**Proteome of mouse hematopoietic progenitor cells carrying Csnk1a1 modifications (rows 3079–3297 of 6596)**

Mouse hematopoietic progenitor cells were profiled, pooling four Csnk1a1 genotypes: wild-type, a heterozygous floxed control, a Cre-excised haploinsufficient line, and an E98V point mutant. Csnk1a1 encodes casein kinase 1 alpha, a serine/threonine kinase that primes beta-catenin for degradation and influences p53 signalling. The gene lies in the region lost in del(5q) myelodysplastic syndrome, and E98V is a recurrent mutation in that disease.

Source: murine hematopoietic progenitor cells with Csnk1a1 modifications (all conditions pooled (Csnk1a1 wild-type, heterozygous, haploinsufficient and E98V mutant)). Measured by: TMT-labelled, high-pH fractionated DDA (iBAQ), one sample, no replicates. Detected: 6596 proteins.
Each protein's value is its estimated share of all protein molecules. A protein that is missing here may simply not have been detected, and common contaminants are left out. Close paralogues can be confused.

rank	gene	protein_id	description	amount (ppm)
3079	Elac2	Q80Y81	Zinc phosphodiesterase ELAC protein 2	16
3080	Vwa5a	Q99KC8	von Willebrand factor A domain-containing protein 5A	16
3081	Oga	Q9EQQ9	Protein O-GlcNAcase	16
3082	Zw10	O54692	Centromere/kinetochore protein zw10 homolog	16
3083	Gsta4	P24472	Glutathione S-transferase A4	16
3084	Plekha2	Q9ERS5	Pleckstrin homology domain-containing family A member 2	16
3085	Q91V76	Q91V76	Ester hydrolase C11orf54 homolog	16
3086	Usp45	Q8K387	Ubiquitin carboxyl-terminal hydrolase 45	16
3087	Sco2	Q8VCL2	Protein SCO2 homolog, mitochondrial	16
3088	Mettl6	Q8BVH9	tRNA N(3)-cytidine methyltransferase METTL6	16
3089	Pcm1	Q9R0L6	Pericentriolar material 1 protein	16
3090	Mcm8	Q9CWV1	DNA helicase MCM8	16
3091	Oard1	Q8R5F3	ADP-ribose glycohydrolase OARD1	16
3092	Zc3h18	Q0P678	Zinc finger CCCH domain-containing protein 18	16
3093	Syne3	Q4FZC9	Nesprin-3	16
3094	Nemp1	Q6ZQE4	Nuclear envelope integral membrane protein 1	16
3095	Clcc1	Q99LI2	Chloride channel CLIC-like protein 1	16
3096	Cip2a	Q8BWY9	Protein CIP2A	16
3097	Abcc4	E9Q236	ATP-binding cassette sub-family C member 4	16
3098	Ogfod3	Q9D136	2-oxoglutarate and iron-dependent oxygenase domain-containing protein 3	16
3099	Txlng	Q8BHN1	Gamma-taxilin	16
3100	Ythdc1	E9Q5K9	YTH domain-containing protein 1	16
3101	Elovl5	Q8BHI7	Very long chain fatty acid elongase 5	16
3102	Ccs	Q9WU84	Copper chaperone for superoxide dismutase	16
3103	Sp3	O70494	Transcription factor Sp3	16
3104	Slc35a3	Q8R1T4	UDP-N-acetylglucosamine transporter	16
3105	Oxnad1	Q8VE38	Oxidoreductase NAD-binding domain-containing protein 1	16
3106	Abt1	Q9QYL7	Activator of basal transcription 1	16
3107	Hsbp1	Q9CQZ1	Heat shock factor-binding protein 1	16
3108	Tes	P47226	Testin	16
3109	Nsmce3	Q9CPR8	Non-structural maintenance of chromosomes element 3 homolog	16
3110	Ric8a	Q3TIR3	Chaperone Ric-8A	16
3111	Ddx52	Q8K301	Probable ATP-dependent RNA helicase DDX52	16
3112	Eif4e2	Q8BMB3	Eukaryotic translation initiation factor 4E type 2	16
3113	Cenph	Q9QYM8	Centromere protein H	16
3114	Pde2a	Q922S4	cGMP-dependent 3',5'-cyclic phosphodiesterase	16
3115	Dnajc13	D4AFX7	DnaJ heat shock protein family (Hsp40) member C13	16
3116	Gtf3c4	Q8BMQ2	General transcription factor 3C polypeptide 4	16
3117	Cirbp	P60824	Cold-inducible RNA-binding protein	16
3118	Rnf114	Q9ET26	E3 ubiquitin-protein ligase RNF114	16
3119	Ptp4a2/Ptp4a1	O70274	Protein tyrosine phosphatase type IVA 2	16
3120	Papola	Q61183	Poly(A) polymerase alpha	16
3121	Trim14	Q8BVW3	Tripartite motif-containing protein 14	16
3122	Abcb10	Q9JI39	ATP-binding cassette sub-family B member 10, mitochondrial	16
3123	Cd82	P40237	CD82 antigen	16
3124	Osgep	Q8BWU5	tRNA N6-adenosine threonylcarbamoyltransferase	16
3125	Atg7	Q9D906	Ubiquitin-like modifier-activating enzyme ATG7	16
3126	FRRS1	Q8K385	Ferric-chelate reductase 1	16
3127	Med10	Q9CXU0	Mediator of RNA polymerase II transcription subunit 10	16
3128	Trappc2l	Q9JME7	Trafficking protein particle complex subunit 2-like protein	16
3129	Ipo4	Q8VI75	Importin-4	16
3130	Bles03	Q8VD62	UPF0696 protein C11orf68 homolog	16
3131	Necap2	Q9D1J1	Adaptin ear-binding coat-associated protein 2	16
3132	Gps2	Q921N8	G protein pathway suppressor 2	16
3133	Fcf1	Q9CTH6	rRNA-processing protein FCF1 homolog	16
3134	Lancl1	O89112	Glutathione S-transferase LANCL1	16
3135	Ptpn2	Q06180	Tyrosine-protein phosphatase non-receptor type 2	16
3136	Vps13c	Q8BX70	Intermembrane lipid transfer protein VPS13C	16
3137	Tpp1	O89023	Tripeptidyl-peptidase 1	16
3138	Mmab	Q9D273	Corrinoid adenosyltransferase MMAB	16
3139	Mgat1	P27808	Alpha-1,3-mannosyl-glycoprotein 2-beta-N-acetylglucosaminyltransferase	16
3140	Pole4	Q9CQ36	DNA polymerase epsilon subunit 4	16
3141	Eefsec	Q9JHW4	Selenocysteine-specific elongation factor	15
3142	Aasdhppt	Q9CQF6	L-aminoadipate-semialdehyde dehydrogenase-phosphopantetheinyl transferase	15
3143	Rpp25l	Q99JH1	Ribonuclease P protein subunit p25-like protein	15
3144	Znf22	Q9ERU3	Zinc finger protein 22	15
3145	Ptpn11	P35235	Tyrosine-protein phosphatase non-receptor type 11	15
3146	Rassf4	Q8CB96	Ras association domain-containing protein 4	15
3147	Mdn1	A2ANY6	Midasin	15
3148	Dhx36	Q8VHK9	ATP-dependent DNA/RNA helicase DHX36	15
3149	Fkbp15	Q6P9Q6	FK506-binding protein 15	15
3150	Dync1li2	Q6PDL0	Cytoplasmic dynein 1 light intermediate chain 2	15
3151	Nipbl	Q6KCD5	Nipped-B-like protein	15
3152	Cast	P51125	Calpastatin	15
3153	Nenf	Q9CQ45	Neudesin	15
3154	Rhot2	Q8JZN7	Mitochondrial Rho GTPase 2	15
3155	Cnot11	Q9CWN7	CCR4-NOT transcription complex subunit 11	15
3156	Gstz1	Q9WVL0	Maleylacetoacetate isomerase	15
3157	Lbp	Q61805	Lipopolysaccharide-binding protein	15
3158	Mphosph6	Q9D1Q1	M-phase phosphoprotein 6	15
3159	Pdia5	Q921X9	Protein disulfide-isomerase A5	15
3160	Gigyf2	Q6Y7W8	GRB10-interacting GYF protein 2	15
3161	Clpb	Q60649	Mitochondrial disaggregase	15
3162	Exoc1	Q8R3S6	Exocyst complex component 1	15
3163	Ccnb1	P24860	G2/mitotic-specific cyclin-B1	15
3164	Dhx16	G3X8X0	Pre-mRNA-splicing factor ATP-dependent RNA helicase DHX16	15
3165	Abcb1a	P21447	ATP-dependent translocase ABCB1	15
3166	Abcb1b	P06795	ATP-dependent translocase ABCB1	15
3167	Tbcd	Q8BYA0	Tubulin-specific chaperone D	15
3168	Nceh1	Q8BLF1	Neutral cholesterol ester hydrolase 1	15
3169	Lage3	Q9CR70	EKC/KEOPS complex subunit Lage3	15
3170	Atrx	Q61687	Transcriptional regulator ATRX	15
3171	Steep1	Q8VDP2	STING ER exit protein	15
3172	Cfap298	Q8BL95	Cilia- and flagella-associated protein 298	15
3173	Pip4k2c	Q91XU3	Phosphatidylinositol 5-phosphate 4-kinase type-2 gamma	15
3174	Znf326	O88291	DBIRD complex subunit ZNF326	15
3175	Gsk3a	Q2NL51	Glycogen synthase kinase-3 alpha	15
3176	Erlec1	Q8VEH8	Endoplasmic reticulum lectin 1	15
3177	Dcp1a	Q91YD3	mRNA-decapping enzyme 1A	15
3178	Chrac1	Q9JKP8	Chromatin accessibility complex protein 1	15
3179	Use1	Q9CQ56	Vesicle transport protein USE1	15
3180	Tfip11	Q9ERA6	Tuftelin-interacting protein 11	15
3181	Trmt61a	Q80XC2	tRNA (adenine(58)-N(1))-methyltransferase catalytic subunit TRMT61A	15
3182	Gstt3	Q99L20	Glutathione S-transferase theta-3	15
3183	Hspa13	Q8BM72	Heat shock 70 kDa protein 13	15
3184	Nr2c2ap	Q3TV70	Nuclear receptor 2C2-associated protein	15
3185	Ddx51	Q6P9R1	ATP-dependent RNA helicase DDX51	15
3186	Bcs1l	Q9CZP5	Mitochondrial chaperone BCS1	15
3187	Pnpo	Q91XF0	Pyridoxine-5'-phosphate oxidase	15
3188	Ints1	Q6P4S8	Integrator complex subunit 1	15
3189	Guf1	Q8C3X4	Translation factor Guf1, mitochondrial	15
3190	Trmt5	Q9D0C4	tRNA (guanine(37)-N(1))-methyltransferase	15
3191	Chd1	P40201	Chromodomain-helicase-DNA-binding protein 1	15
3192	Setd3	Q91WC0	Actin-histidine N-methyltransferase	15
3193	L2hgdh	Q91YP0	L-2-hydroxyglutarate dehydrogenase, mitochondrial	15
3194	Ten1	Q9D7K2	CST complex subunit TEN1	15
3195	Stxbp5	Q8K400	Syntaxin-binding protein 5	15
3196	Cox20	Q9D7J4	Cytochrome c oxidase assembly protein COX20, mitochondrial	15
3197	Golga7	Q91W53	Golgin subfamily A member 7	15
3198	Plekhf2	Q91WB4	Pleckstrin homology domain-containing family F member 2	15
3199	Scarb2	O35114	Lysosome membrane protein 2	15
3200	Atp6v0a1	Q9Z1G4	V-type proton ATPase 116 kDa subunit a 1	15
3201	Noc3l	Q8VI84	Nucleolar complex protein 3 homolog	15
3202	Ppm1a	P49443	Protein phosphatase 1A	15
3203	Spg21	Q9CQC8	Maspardin	15
3204	Tspan3	Q9QY33	Tetraspanin-3	15
3205	Nmd3	Q99L48	60S ribosomal export protein NMD3	15
3206	Wdr73	Q9CWR1	Integrator complex assembly factor WDR73	15
3207	Lemd2	Q6DVA0	LEM domain-containing protein 2	15
3208	Ahsa2	Q8N9S3	Activator of 90 kDa heat shock protein ATPase homolog 2	15
3209	Commd8	Q9CZG3	COMM domain-containing protein 8	15
3210	Cbr1	P48758	Carbonyl reductase [NADPH] 1	15
3211	Stx7	O70439	Syntaxin-7	15
3212	Mia2	Q91ZV0	Melanoma inhibitory activity protein 2	15
3213	IntS13	Q8QZV7	Integrator complex subunit 13	15
3214	Rp2	Q9EPK2	Protein XRP2	15
3215	Yes1/Fyn/Src	Q04736	Tyrosine-protein kinase Yes	15
3216	Trappc1	Q5NCF2	Trafficking protein particle complex subunit 1	15
3217	Ssbp2	Q9CYZ8	Single-stranded DNA-binding protein 2	15
3218	Romo1	P60603	Reactive oxygen species modulator 1	15
3219	Tada1	Q99LM9	Transcriptional adapter 1	15
3220	Pwp1	Q99LL5	Periodic tryptophan protein 1 homolog	14
3221	Ctsl	P06797	Procathepsin L	14
3222	Stx8	O88983	Syntaxin-8	14
3223	Cnot8	Q9D8X5	CCR4-NOT transcription complex subunit 8	14
3224	Pml	Q60953	Protein PML	14
3225	Ube4b	Q9ES00	Ubiquitin conjugation factor E4 B	14
3226	Gnl3l	Q6PGG6	Guanine nucleotide-binding protein-like 3-like protein	14
3227	Araf	P04627	Serine/threonine-protein kinase A-Raf	14
3228	Slc25a22	Q9D6M3	Mitochondrial glutamate carrier 1	14
3229	Heatr3	Q8BQM4	HEAT repeat-containing protein 3	14
3230	Pten	O08586	Phosphatidylinositol 3,4,5-trisphosphate 3-phosphatase and dual-specificity protein phosphatase PTEN	14
3231	Syf2	Q9D198	Pre-mRNA-splicing factor SYF2	14
3232	Anapc1	P53995	Anaphase-promoting complex subunit 1	14
3233	Paip1	Q8VE62	Polyadenylate-binding protein-interacting protein 1	14
3234	Usp47	Q8BY87	Ubiquitin carboxyl-terminal hydrolase 47	14
3235	Elf4	Q9Z2U4	ETS-related transcription factor Elf-4	14
3236	Fahd1	Q8R0F8	Oxaloacetate tautomerase FAHD1, mitochondrial	14
3237	Snx4	Q91YJ2	Sorting nexin-4	14
3238	Arl6ip4	Q9JM93	ADP-ribosylation factor-like protein 6-interacting protein 4	14
3239	Pde12	Q3TIU4	2',5'-phosphodiesterase 12	14
3240	Mbd2	Q9Z2E1	Methyl-CpG-binding domain protein 2	14
3241	Timm29	Q8BGX2	Mitochondrial import inner membrane translocase subunit Tim29	14
3242	Cdca5	Q9CPY3	Sororin	14
3243	Ppp1r14b	Q62084	Protein phosphatase 1 regulatory subunit 14B	14
3244	Casp6	O08738	Caspase-6	14
3245	Ssna1	Q9JJ94	Microtubule nucleation factor SSNA1	14
3246	Amdhd2	Q8JZV7	N-acetylglucosamine-6-phosphate deacetylase	14
3247	Gga1	Q8R0H9	ADP-ribosylation factor-binding protein GGA1	14
3248	Isca1	Q9D924	Iron-sulfur cluster assembly 1 homolog, mitochondrial	14
3249	Slc25a20	Q9Z2Z6	Mitochondrial carnitine/acylcarnitine carrier protein	14
3250	Mettl13	Q91YR5	eEF1A lysine and N-terminal methyltransferase	14
3251	Vmp1	Q99KU0	Vacuole membrane protein 1	14
3252	Ctc1	Q5SUQ9	CST complex subunit CTC1	14
3253	Uqcc1	Q9CWU6	Ubiquinol-cytochrome c reductase complex assembly factor 1	14
3254	Vac14	Q80WQ2	Protein VAC14 homolog	14
3255	Ttc5	Q99LG4	Tetratricopeptide repeat protein 5	14
3256	Zc3hc1	Q80YV2	Zinc finger C3HC-type protein 1	14
3257	Bin1	O08539	Myc box-dependent-interacting protein 1	14
3258	Ube2z	Q3UE37	Ubiquitin-conjugating enzyme E2 Z	14
3259	Htatsf1	Q8BGC0	17S U2 SnRNP complex component HTATSF1	14
3260	Ints11	Q9CWS4	Integrator complex subunit 11	14
3261	Lyrm7	Q9DA03	Complex III assembly factor LYRM7	14
3262	Tma16	Q9CR02	Translation machinery-associated protein 16	14
3263	Nsmce1	Q9D720	Non-structural maintenance of chromosomes element 1 homolog	14
3264	Flt3	Q00342	Receptor-type tyrosine-protein kinase FLT3	14
3265	Foxk1	P42128	Forkhead box protein K1	14
3266	Scpep1	Q920A5	Retinoid-inducible serine carboxypeptidase	14
3267	Psmb5	O55234	Proteasome subunit beta type-5	14
3268	Ints4	Q8CIM8	Integrator complex subunit 4	14
3269	Man1b1	A2AJ15	Endoplasmic reticulum mannosyl-oligosaccharide 1,2-alpha-mannosidase	14
3270	Cd93	O89103	Complement component C1q receptor	14
3271	Cmtr1	Q9DBC3	Cap-specific mRNA (nucleoside-2'-O-)-methyltransferase 1	14
3272	Q9CRC3	Q9CRC3	UPF0235 protein C15orf40 homolog	14
3273	Prpf18	Q8BM39	Pre-mRNA-splicing factor 18	14
3274	Suds3	Q8BR65	Sin3 histone deacetylase corepressor complex component SDS3	14
3275	Strn3	Q9ERG2	Striatin-3	14
3276	Ube2q1	Q7TSS2	Ubiquitin-conjugating enzyme E2 Q1	14
3277	Sdf2	Q9DCT5	Stromal cell-derived factor 2	14
3278	Elk4	P41158	ETS domain-containing protein Elk-4	14
3279	Rexo4	Q6PAQ4	RNA exonuclease 4	14
3280	Cpsf7	Q8BTV2	Cleavage and polyadenylation specificity factor subunit 7	14
3281	Med28	Q920D3	Mediator of RNA polymerase II transcription subunit 28	14
3282	Sap30	O88574	Histone deacetylase complex subunit SAP30	14
3283	Otud4	B2RRE7	OTU domain-containing protein 4	14
3284	Exoc5	Q3TPX4	Exocyst complex component 5	14
3285	Amfr	Q9R049	E3 ubiquitin-protein ligase AMFR	14
3286	Ccnt1	Q9QWV9	Cyclin-T1	14
3287	Ezh2	Q61188	Histone-lysine N-methyltransferase EZH2	14
3288	Mcrip1	Q3UGS4	Mapk-regulated corepressor-interacting protein 1	14
3289	Smc5	Q8CG46	Structural maintenance of chromosomes protein 5	14
3290	Tdg	P56581	G/T mismatch-specific thymine DNA glycosylase	14
3291	Bst2	Q8R2Q8	Bone marrow stromal antigen 2	14
3292	Unc13d	B2RUP2	Protein unc-13 homolog D	14
3293	Ptrhd1	D3Z4S3	Putative peptidyl-tRNA hydrolase PTRHD1	14
3294	Creld2	Q9CYA0	Protein disulfide isomerase Creld2	14
3295	Nkrf	Q8BY02	NF-kappa-B-repressing factor	14
3296	G6pc3	Q6NSQ9	Glucose-6-phosphatase 3	14
3297	Zranb2	Q9R020	Zinc finger Ran-binding domain-containing protein 2	14